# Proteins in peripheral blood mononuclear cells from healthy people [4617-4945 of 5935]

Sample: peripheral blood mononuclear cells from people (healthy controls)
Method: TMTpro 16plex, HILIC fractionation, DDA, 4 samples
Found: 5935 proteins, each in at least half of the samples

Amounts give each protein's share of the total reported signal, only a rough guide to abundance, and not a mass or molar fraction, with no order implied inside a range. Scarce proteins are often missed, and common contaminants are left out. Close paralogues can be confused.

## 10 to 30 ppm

| Gene name | Protein name |
| --- | --- |
| ABHD17B | Alpha/beta hydrolase domain-containing protein 17B |
| ACACA | Acetyl-CoA carboxylase 1 |
| ACAD10 | Acyl-CoA dehydrogenase family member 10 |
| ACBD5 | Acyl-CoA-binding domain-containing protein 5 |
| ACOT8 | Acyl-coenzyme A thioesterase 8 |
| ACTC1/ACTG2/ACTA1/… | Actin, alpha cardiac muscle 1 |
| ACTR10 | Actin-related protein 10 |
| ACY1 | Aminoacylase-1 |
| ADI1 | Acireductone dioxygenase |
| ADRM1 | Proteasomal ubiquitin receptor ADRM1 |
| AHCYL2 | Adenosylhomocysteinase 3 |
| AK5 | Adenylate kinase isoenzyme 5 |
| ALG9 | Alpha-1,2-mannosyltransferase ALG9 |
| ALKBH5 | RNA demethylase ALKBH5 |
| ANAPC5 | Anaphase-promoting complex subunit 5 |
| ANKLE2 | Ankyrin repeat and LEM domain-containing protein 2 |
| ANKRD27 | Ankyrin repeat domain-containing protein 27 |
| ANKS1A | Ankyrin repeat and SAM domain-containing protein 1A |
| AP1S1 | AP-1 complex subunit sigma-1A |
| APOBEC3C | DNA dC->dU-editing enzyme APOBEC-3C |
| APOBEC3F | DNA dC->dU-editing enzyme APOBEC-3F |
| APOD | Apolipoprotein D |
| APOE | Apolipoprotein E |
| APOO | MICOS complex subunit MIC26 |
| APTX | Aprataxin |
| ARHGEF11 | Rho guanine nucleotide exchange factor 11 |
| ARL1 | ADP-ribosylation factor-like protein 1 |
| ARL2BP | ADP-ribosylation factor-like protein 2-binding protein |
| ARL5A/ARL5B | ADP-ribosylation factor-like protein 5A |
| ARNT | Aryl hydrocarbon receptor nuclear translocator |
| ARSB | Arylsulfatase B |
| ATAD2 | ATPase family AAA domain-containing protein 2 |
| ATG4C | Cysteine protease ATG4C |
| ATP11C | Phospholipid-transporting ATPase IG |
| BABAM2 | BRISC and BRCA1-A complex member 2 |
| BAG3 | BAG family molecular chaperone regulator 3 |
| BAG4 | BAG family molecular chaperone regulator 4 |
| BCKDK | Branched-chain alpha-ketoacid dehydrogenase kinase |
| BET1L | BET1-like protein |
| BORCS7 | BLOC-1-related complex subunit 7 |
| BRK1 | Protein BRICK1 |
| C15orf40 | UPF0235 protein C15orf40 |
| C1orf198 | Uncharacterized protein C1orf198 |
| C1orf52 | UPF0690 protein C1orf52 |
| C5orf22 | UPF0489 protein C5orf22 |
| C6orf47 | Uncharacterized protein C6orf47 |
| CA13 | Carbonic anhydrase 13 |
| CABIN1 | Calcineurin-binding protein cabin-1 |
| CAMKK2 | Calcium/calmodulin-dependent protein kinase kinase 2 |
| CANT1 | Soluble calcium-activated nucleotidase 1 |
| CARD9 | Caspase recruitment domain-containing protein 9 |
| CBR4 | 3-oxoacyl-[acyl-carrier-protein] reductase |
| CBX8 | Chromobox protein homolog 8 |
| CD40LG | CD40 ligand |
| CD58 | Lymphocyte function-associated antigen 3 |
| CDC37L1 | Hsp90 co-chaperone Cdc37-like 1 |
| CENPV | Centromere protein V |
| CFAP298 | Cilia- and flagella-associated protein 298 |
| CHTOP | Chromatin target of PRMT1 protein |
| CIBAR2 | CBY1-interacting BAR domain-containing protein 2 |
| CIR1 | Corepressor interacting with RBPJ 1 |
| CLN5 | Bis(monoacylglycero)phosphate synthase CLN5 |
| CLP1 | Polyribonucleotide 5'-hydroxyl-kinase Clp1 |
| CLPTM1 | Putative lipid scramblase CLPTM1 |
| COG3 | Conserved oligomeric Golgi complex subunit 3 |
| COL6A1 | Collagen alpha-1(VI) chain |
| COMMD4 | COMM domain-containing protein 4 |
| COMMD5 | COMM domain-containing protein 5 |
| COX15 | Heme A synthase COX15 |
| COX6A1 | Cytochrome c oxidase subunit 6A1, mitochondrial |
| CRACR2A | EF-hand calcium-binding domain-containing protein 4B |
| CRELD1 | Protein disulfide isomerase CRELD1 |
| CRTAP | Cartilage-associated protein |
| CRYBG3 | Very large A-kinase anchor protein |
| CSGALNACT2 | Chondroitin sulfate N-acetylgalactosaminyltransferase 2 |
| CSNK2B | Casein kinase II subunit beta |
| CTNND1 | Catenin delta-1 |
| CTSB | Cathepsin B |
| CYP4F3/CYP4F2/CYP4F12 | Cytochrome P450 4F3 |
| CYTIP | Cytohesin-interacting protein |
| DCAF13 | DDB1- and CUL4-associated factor 13 |
| DCAF16 | DDB1- and CUL4-associated factor 16 |
| DCAKD | Dephospho-CoA kinase domain-containing protein |
| DCUN1D5 | DCN1-like protein 5 |
| DDX52 | Probable ATP-dependent RNA helicase DDX52 |
| DHX57 | Putative ATP-dependent RNA helicase DHX57 |
| DUS1L | tRNA-dihydrouridine(16/17) synthase [NAD(P)(+)]-like |
| EBAG9 | Receptor-binding cancer antigen expressed on SiSo cells |
| ECHDC2 | Enoyl-CoA hydratase domain-containing protein 2, mitochondrial |
| EGLN1 | Egl nine homolog 1 |
| EHMT2 | Histone-lysine N-methyltransferase EHMT2 |
| EMC3 | ER membrane protein complex subunit 3 |
| EMC4 | ER membrane protein complex subunit 4 |
| ENDOG | Endonuclease G, mitochondrial |
| ENTPD1 | Ectonucleoside triphosphate diphosphohydrolase 1 |
| EOGT | EGF domain-specific O-linked N-acetylglucosamine transferase |
| ERI3 | ERI1 exoribonuclease 3 |
| EXOSC5 | Exosome complex component RRP46 |
| FAM118B | Protein FAM118B |
| FAM3C | Protein FAM3C |
| FBXO38 | F-box only protein 38 |
| FBXO6 | F-box only protein 6 |
| FBXO7 | F-box only protein 7 |
| FCRLA | Fc receptor-like A |
| FGD4 | FYVE, RhoGEF and PH domain-containing protein 4 |
| FOXN3/FOXN2/FOXN4/… | Forkhead box protein N3 |
| FOXRED1 | FAD-dependent oxidoreductase domain-containing protein 1 |
| GANC | Neutral alpha-glucosidase C |
| GFM2 | Ribosome-releasing factor 2, mitochondrial |
| GGACT | Gamma-glutamylaminecyclotransferase |
| GLUL | Glutamine synthetase |
| GNL3L | Guanine nucleotide-binding protein-like 3-like protein |
| GPATCH1 | G patch domain-containing protein 1 |
| GPATCH11 | G patch domain-containing protein 11 |
| GPR89A/GPR89B | Golgi pH regulator A |
| GPS2 | G protein pathway suppressor 2 |
| GRN | Progranulin |
| GTF2A1 | Transcription initiation factor IIA subunit 1 |
| GTF2A2 | Transcription initiation factor IIA subunit 2 |
| GTPBP3 | 5-taurinomethyluridine-[tRNA] synthase subunit GTPB3, mitochondrial |
| GUCY1A1 | Guanylate cyclase soluble subunit alpha-1 |
| HAT1 | Histone acetyltransferase type B catalytic subunit |
| HAUS8 | HAUS augmin-like complex subunit 8 |
| HEATR3 | HEAT repeat-containing protein 3 |
| HECA | Headcase protein homolog |
| HELZ2 | 3'-5' exoribonuclease HELZ2 |
| HGFAC | Hepatocyte growth factor activator serine protease |
| HMGCS1 | Hydroxymethylglutaryl-CoA synthase, cytoplasmic |
| HMOX1 | Heme oxygenase 1 |
| HSF1 | Heat shock factor protein 1 |
| HSPBAP1 | HSPB1-associated protein 1 |
| IGSF8 | Immunoglobulin superfamily member 8 |
| IL18 | Interleukin-18 |
| IMUP | Immortalization up-regulated protein |
| ING4 | Inhibitor of growth protein 4 |
| INPP5A | Inositol polyphosphate-5-phosphatase A |
| INTS12 | Integrator complex subunit 12 |
| IREB2 | Iron-responsive element-binding protein 2 |
| ITGB1BP1 | Integrin beta-1-binding protein 1 |
| JAML | Junctional adhesion molecule-like |
| JMJD1C | Probable JmjC domain-containing histone demethylation protein 2C |
| KAT6A | Histone acetyltransferase KAT6A |
| KATNB1 | Katanin p80 WD40 repeat-containing subunit B1 |
| KCNA3/KCNA1 | Potassium voltage-gated channel subfamily A member 3 |
| KDM5A | Lysine-specific demethylase 5A |
| KIAA2013 | Uncharacterized protein KIAA2013 |
| KLC2 | Kinesin light chain 2 |
| KMT2C | Histone-lysine N-methyltransferase 2C |
| KMT2D | Histone-lysine N-methyltransferase 2D |
| LAT | Linker for activation of T-cells family member 1 |
| LBH | Protein LBH |
| LCMT1 | Leucine carboxyl methyltransferase 1 |
| LIG4 | DNA ligase 4 |
| LILRB4 | Leukocyte immunoglobulin-like receptor subfamily B member 4 |
| LPIN1 | Phosphatidate phosphatase LPIN1 |
| LRMDA | Leucine-rich melanocyte differentiation-associated protein |
| LSM7 | LSM7 homolog, U6 small nuclear RNA and mRNA degradation associated |
| MACROD1 | ADP-ribose glycohydrolase MACROD1 |
| MAD2L1 | Mitotic spindle assembly checkpoint protein MAD2A |
| MAN1A2 | Mannosyl-oligosaccharide 1,2-alpha-mannosidase IB |
| MAN2B2 | Epididymis-specific alpha-mannosidase |
| MAP3K3 | Mitogen-activated protein kinase kinase kinase 3 |
| MAPK7 | Mitogen-activated protein kinase 7 |
| MCM3AP | Germinal-center associated nuclear protein |
| MCRS1 | Microspherule protein 1 |
| MCUB | Calcium uniporter regulatory subunit MCUb, mitochondrial |
| MCUR1 | Mitochondrial calcium uniporter regulator 1 |
| MED4 | Mediator of RNA polymerase II transcription subunit 4 |
| METTL9 | Protein-L-histidine N-pros-methyltransferase |
| MFN1 | Mitofusin-1 |
| MFSD1 | Lysosomal dipeptide transporter MFSD1 |
| MGME1 | Mitochondrial genome maintenance exonuclease 1 |
| MICAL3 | [F-actin]-monooxygenase MICAL3 |
| MITD1 | MIT domain-containing protein 1 |
| MLF2 | Myeloid leukemia factor 2 |
| MLX | Max-like protein X |
| MNAT1 | CDK-activating kinase assembly factor MAT1 |
| MOCS2 | Molybdopterin synthase sulfur carrier subunit |
| MPV17 | Mitochondrial inner membrane protein Mpv17 |
| MRPL10 | Large ribosomal subunit protein uL10m |
| MRPL14 | Large ribosomal subunit protein uL14m |
| MRPL16 | Large ribosomal subunit protein uL16m |
| MRPL28 | Large ribosomal subunit protein bL28m |
| MRPL55 | Large ribosomal subunit protein mL55 |
| MRPS16 | Small ribosomal subunit protein bS16m |
| MRPS35 | Small ribosomal subunit protein mS35 |
| MST1/MST1L | Hepatocyte growth factor-like protein |
| MTARC1 | Mitochondrial amidoxime-reducing component 1 |
| MTCH1 | Mitochondrial carrier homolog 1 |
| MTERF4 | Transcription termination factor 4, mitochondrial |
| MTF2 | Metal-response element-binding transcription factor 2 |
| MTFP1 | Mitochondrial fission process protein 1 |
| MTRES1 | Mitochondrial transcription rescue factor 1 |
| NCAM1 | Neural cell adhesion molecule 1 |
| NCDN | Neurochondrin |
| NDUFAF1 | Complex I intermediate-associated protein 30, mitochondrial |
| NDUFAF3 | NADH dehydrogenase [ubiquinone] 1 alpha subcomplex assembly factor 3 |
| NDUFAF7 | Protein arginine methyltransferase NDUFAF7, mitochondrial |
| NEDD4 | E3 ubiquitin-protein ligase NEDD4 |
| NF2 | Merlin |
| NFATC1 | Nuclear factor of activated T-cells, cytoplasmic 1 |
| NFIC | Nuclear factor 1 C-type |
| NFKBIE | NF-kappa-B inhibitor epsilon |
| NFXL1 | NF-X1-type zinc finger protein NFXL1 |
| NISCH | Nischarin |
| NKTR | NK-tumor recognition protein |
| NLRP1 | NACHT, LRR and PYD domains-containing protein 1 |
| NOL10 | Nucleolar protein 10 |
| NOL8 | Nucleolar protein 8 |
| NT5E | 5'-nucleotidase |
| ORMDL3 | ORM1-like protein 3 |
| PALS2 | Protein PALS2 |
| PARP16 | Protein mono-ADP-ribosyltransferase PARP16 |
| PCSK6 | Proprotein convertase subtilisin/kexin type 6 |
| PDXP | Chronophin |
| PEX19 | Peroxisomal biogenesis factor 19 |
| PHF1 | PHD finger protein 1 |
| PITPNM2 | Membrane-associated phosphatidylinositol transfer protein 2 |
| PLVAP | Plasmalemma vesicle-associated protein |
| PNPLA8 | Calcium-independent phospholipase A2-gamma |
| POLD2 | DNA polymerase delta subunit 2 |
| POLD3 | DNA polymerase delta subunit 3 |
| POLG | DNA polymerase subunit gamma-1 |
| POLR1C | DNA-directed RNA polymerases I and III subunit RPAC1 |
| POLR2L | DNA-directed RNA polymerases I, II, and III subunit RPABC5 |
| POT1 | Protection of telomeres protein 1 |
| POTEE | POTE ankyrin domain family member E |
| POU2F1/POU2F3 | POU domain, class 2, transcription factor 1 |
| PPME1 | Protein phosphatase methylesterase 1 |
| PPP1R3D | Protein phosphatase 1 regulatory subunit 3D |
| PRMT2 | Protein arginine N-methyltransferase 2 |
| PRTFDC1 | Phosphoribosyltransferase domain-containing protein 1 |
| PSMB5 | Proteasome subunit beta type-5 |
| PTPN4 | Tyrosine-protein phosphatase non-receptor type 4 |
| PTTG1IP | Pituitary tumor-transforming gene 1 protein-interacting protein |
| QDPR | Dihydropteridine reductase |
| QRSL1 | Glutamyl-tRNA(Gln) amidotransferase subunit A, mitochondrial |
| RAB20 | Ras-related protein Rab-20 |
| RASGRP1 | RAS guanyl-releasing protein 1 |
| RASSF1 | Ras association domain-containing protein 1 |
| RELCH | RAB11-binding protein RELCH |
| RFK | Riboflavin kinase |
| RILPL2 | RILP-like protein 2 |
| RINL | Ras and Rab interactor-like protein |
| RIT1 | GTP-binding protein Rit1 |
| RPS4Y1 | Small ribosomal subunit protein eS4, Y isoform 1 |
| RPS6KB1 | Ribosomal protein S6 kinase beta-1 |
| RPUSD2 | Pseudouridylate synthase RPUSD2 |
| SAMD1 | Sterile alpha motif domain-containing protein 1 |
| SAP130 | Histone deacetylase complex subunit SAP130 |
| SAP30 | Histone deacetylase complex subunit SAP30 |
| SDHAF4 | Succinate dehydrogenase assembly factor 4, mitochondrial |
| SEPSECS | O-phosphoseryl-tRNA(Sec) selenium transferase |
| SERPINC1 | Antithrombin-III |
| SERPING1 | Plasma protease C1 inhibitor |
| SH2D1B | SH2 domain-containing protein 1B |
| SH2D2A | SH2 domain-containing protein 2A |
| SHKBP1 | SH3KBP1-binding protein 1 |
| SIGMAR1 | Sigma non-opioid intracellular receptor 1 |
| SIK3 | Serine/threonine-protein kinase SIK3 |
| SIRT5 | NAD-dependent protein deacylase sirtuin-5, mitochondrial |
| SLC16A1 | Monocarboxylate transporter 1 |
| SLC30A9 | Proton-coupled zinc antiporter SLC30A9, mitochondrial |
| SLC43A3 | Equilibrative nucleobase transporter 1 |
| SLC9A6 | Sodium/hydrogen exchanger 6 |
| SLFN11 | Schlafen family member 11 |
| SNRPE | Small nuclear ribonucleoprotein E |
| SNX15 | Sorting nexin-15 |
| SPNS1 | Protein spinster homolog 1 |
| SSBP3 | Single-stranded DNA-binding protein 3 |
| STK11IP | Serine/threonine-protein kinase 11-interacting protein |
| STK17B | Serine/threonine-protein kinase 17B |
| STK25 | Serine/threonine-protein kinase 25 |
| STRN4 | Striatin-4 |
| STX17 | Syntaxin-17 |
| SUMF2 | Inactive C-alpha-formylglycine-generating enzyme 2 |
| SUZ12 | Polycomb protein SUZ12 |
| TAF12 | Transcription initiation factor TFIID subunit 12 |
| TAF6L | TAF6-like RNA polymerase II p300/CBP-associated factor-associated factor 65 kDa subunit 6L |
| TAF7 | Transcription initiation factor TFIID subunit 7 |
| TANGO6 | Transport and Golgi organization protein 6 homolog |
| TERF1 | Telomeric repeat-binding factor 1 |
| THTPA | Thiamine-triphosphatase |
| THUMPD3 | tRNA (guanine(6)-N(2))-methyltransferase THUMP3 |
| TIMM13 | Mitochondrial import inner membrane translocase subunit Tim13 |
| TIMP1 | Metalloproteinase inhibitor 1 |
| TIMP2 | Metalloproteinase inhibitor 2 |
| TK2 | Thymidine kinase 2, mitochondrial |
| TMA16 | Translation machinery-associated protein 16 |
| TMED2 | Transmembrane emp24 domain-containing protein 2 |
| TMEM19 | Transmembrane protein 19 |
| TMEM70 | Transmembrane protein 70, mitochondrial |
| TNFAIP3 | Tumor necrosis factor alpha-induced protein 3 |
| TOE1 | Target of EGR1 protein 1 |
| TOM1L2 | TOM1-like protein 2 |
| TP53I3 | Quinone oxidoreductase PIG3 |
| TRABD | TraB domain-containing protein |
| TRAF2 | TNF receptor-associated factor 2 |
| TRAF6 | TNF receptor-associated factor 6 |
| TREX1 | Three-prime repair exonuclease 1 |
| TRIP10 | Cdc42-interacting protein 4 |
| TSPAN14 | Tetraspanin-14 |
| TSSC4 | U5 small nuclear ribonucleoprotein TSSC4 |
| TTC7A | Tetratricopeptide repeat protein 7A |
| TVP23B/TVP23C | Golgi apparatus membrane protein TVP23 homolog B |
| UBAC1 | Ubiquitin-associated domain-containing protein 1 |
| UBASH3A | Ubiquitin-associated and SH3 domain-containing protein A |
| UBE2F | NEDD8-conjugating enzyme UBE2F |
| UBL3 | Ubiquitin-like protein 3 |
| UBQLN4 | Ubiquilin-4 |
| UEVLD | Ubiquitin-conjugating enzyme E2 variant 3 |
| UQCC4 | Ubiquinol-cytochrome c reductase complex assembly factor 4 |
| URB1 | Nucleolar pre-ribosomal-associated protein 1 |
| UXT | Protein UXT |
| VARS2 | Valine--tRNA ligase, mitochondrial |
| VMA12 | Vacuolar ATPase assembly protein VMA12 |
| WASHC3 | WASH complex subunit 3 |
| WDR24 | GATOR2 complex protein WDR24 |
| XPA | DNA repair protein complementing XP-A cells |
| YIF1B | Protein YIF1B |
| YIPF5 | Protein YIPF5 |
| ZBED1 | E3 SUMO-protein ligase ZBED1 |
| ZBTB14 | Zinc finger and BTB domain-containing protein 14 |
| ZFAND1 | AN1-type zinc finger protein 1 |
| ZHX2 | Zinc fingers and homeoboxes protein 2 |
| ZNF143/ZNF76 | Zinc finger protein 143 |
| ZNF516 | Zinc finger protein 516 |
| ZNF652 | Zinc finger protein 652 |
| ZNRD2 | Protein ZNRD2 |